**Proteins in cerebrospinal fluid of people with Alzheimer's disease [1-186 of 746]**

Cerebrospinal fluid was collected from Alzheimer's disease patients in a phase II trial, both before and after a treatment period with either the synthetic retinoid acitretin or placebo, and all samples are combined here. Acitretin was tested because it raises expression of ADAM10, the α-secretase that cleaves amyloid precursor protein within the amyloid-beta region and so prevents amyloid-beta formation. Cerebrospinal fluid carries proteins filtered from blood plasma together with proteins made or shed by brain cells.

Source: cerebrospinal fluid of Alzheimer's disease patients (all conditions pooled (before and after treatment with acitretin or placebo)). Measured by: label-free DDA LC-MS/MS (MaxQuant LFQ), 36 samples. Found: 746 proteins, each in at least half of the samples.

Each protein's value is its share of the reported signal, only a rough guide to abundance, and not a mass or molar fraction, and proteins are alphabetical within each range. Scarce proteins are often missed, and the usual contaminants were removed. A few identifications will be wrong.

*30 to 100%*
ALB [P02768]

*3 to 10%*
APOE [P02649]
SERPINA1 [P01009]
TF [P02787]

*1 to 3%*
A2M [P01023]
AGT [P01019]
APOA1 [P02647]
C3 [P01024]
C4A [P0C0L4]
CLU [P10909]
CST3 [P01034]
GC [P02774]
GSN [P06396]
HPX [P02790]
PTGDS [P41222]
TTR [P02766]

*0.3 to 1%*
AHSG [P02765]
APLP1 [P51693]
APOA2 [P02652]
APOA4 [P06727]
APP [P05067]
B2M [P61769]
CHGA [P10645]
CHGB [P05060]
CNDP1 [Q96KN2]
CP [P00450]
DKK3 [Q9UBP4]
EFEMP1 [Q12805]
ENPP2 [Q13822]
FBLN1 [P23142]
HP [P00738]
IGHG1 [P01857]
IGHG3 [P01860]
KLK6 [Q92876]
PLG [P00747]
SERPINA3 [P01011]
SERPINC1 [P01008]
SERPINF1 [P36955]
SERPING1 [P05155]
SPARCL1 [Q14515]
SPP1 [P10451]

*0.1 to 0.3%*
A1BG [P04217]
AFM [P43652]
APOD [P05090]
APOH [P02749]
B4GAT1 [O43505]
C1S [P09871]
C7 [P10643]
CD14 [P08571]
CFB [P00751]
CFH [P08603]
CFI [P05156]
CHL1 [O00533]
CLEC3B [P05452]
CLSTN1 [O94985]
CNTN1 [Q12860]
CPE [P16870]
F2 [P00734]
FGA [P02671]
FN1 [P02751]
HRG [P04196]
IGFBP6 [P24592]
IGHA1 [P01876]
IGKC [P01834]
KNG1 [P01042]
NCAM1 [P13591]
NELL2 [Q99435]
NRCAM [Q92823]
OGN [P20774]
PLTP [P55058]
PSAP [P07602]
SCG3 [Q8WXD2]
SCG5 [P05408]
SERPIND1 [P05546]
SERPINF2 [P08697]
SOD1 [P00441]
VTN [P04004]

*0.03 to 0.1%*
ACTG1 [P63261]
ALDOA [P04075]
AMBP [P02760]
APLP2 [Q06481]
BCAN [Q96GW7]
BTD [P43251]
C1QB [P02746]
C1QC [P02747]
C1R [P00736]
C2 [P06681]
C4B [P0C0L5]
C5 [P01031]
C8B [P07358]
C9 [P02748]
CACNA2D1 [P54289]
CD44 [P16070]
CD59 [P13987]
CDH13 [P55290]
CDH2 [P19022]
CFD [P00746]
CNTN2 [Q02246]
COL6A1 [P12109]
CRTAC1 [Q9NQ79]
CTSD [P07339]
DAG1 [Q14118]
ECM1 [Q16610]
EPHA4 [P54764]
F12 [P00748]
F5 [P12259]
FAM3C [Q92520]
FAT2 [Q9NYQ8]
FCGBP [Q9Y6R7]
FGB [P02675]
FGG [P02679]
GM2A [P17900]
GPX3 [P22352]
HBA1 [P69905]
HBB [P68871]
HSPG2 [P98160]
IGF2 [P01344]
IGFBP2 [P18065]
IGFBP7 [Q16270]
IGHG2 [P01859]
IGLC6 [P0CF74]
ITIH1 [P19827]
ITIH2 [P19823]
ITIH4 [Q14624]
LDHB [P07195]
LGALS3BP [Q08380]
LSAMP [Q13449]
LUM [P51884]
MEGF8 [Q7Z7M0]
NCAN [O14594]
NPC2 [P61916]
NPTX1 [Q15818]
NPTXR [O95502]
NRXN1 [Q9ULB1]
NRXN3 [Q9Y4C0]
NTM [Q9P121]
ORM1 [P02763]
PAM [P19021]
PCOLCE [Q15113]
PCSK1N [Q9UHG2]
PEBP1 [P30086]
PEBP4 [Q96S96]
PGLYRP2 [Q96PD5]
PIK3IP1 [Q96FE7]
PKM [P14618]
PROS1 [P07225]
PTPRZ1 [P23471]
RBP4 [P02753]
RELN [P78509]
RNASE1 [P07998]
RNASET2 [O00584]
SCG2 [P13521]
SEMA7A [O75326]
SERPINA4 [P29622]
SERPINA6 [P08185]
SERPINI1 [Q99574]
SOD3 [P08294]
SPARC [P09486]
THY1 [P04216]
TIMP1 [P01033]
VGF [O15240]

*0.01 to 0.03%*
ALDOC [P09972]
APOC1 [P02654]
APOC3 [P02656]
ATP6AP1 [Q15904]
CADM1 [Q9BY67]
CADM3 [Q8N126]
CHI3L1 [P36222]
CNTNAP4 [Q9C0A0]
GOT1 [P17174]
IGFBP4 [P22692]
IGSF8 [Q969P0]
ITIH5 [Q86UX2]
LRG1 [P02750]
LRRC4B [Q9NT99]
MAN2A2 [P49641]
NCAM2 [O15394]
NEGR1 [Q7Z3B1]
NFASC [O94856]
NRXN2 [Q9P2S2]
OMG [P23515]
PLXDC2 [Q6UX71]
PON1 [P27169]
SEZ6 [Q53EL9]
TPP1 [O14773]
VSTM2A [Q8TAG5]

Plasma-derived proteins lead the list, with albumin far ahead, followed by alpha-1-antitrypsin, transferrin, apolipoproteins and complement factors. Proteins characteristic of the brain and choroid plexus also rank high, including prostaglandin D synthase, transthyretin, cystatin C, secretogranins, chromogranin A, APLP1 and the amyloid precursor protein APP itself. Immunoglobulins and other plasma proteins partly reflect the blood-brain barrier and blood content of the fluid. Values are each protein's share of the total measured protein intensity, not absolute amounts. The 36 samples come from 18 patients, each sampled before and after treatment.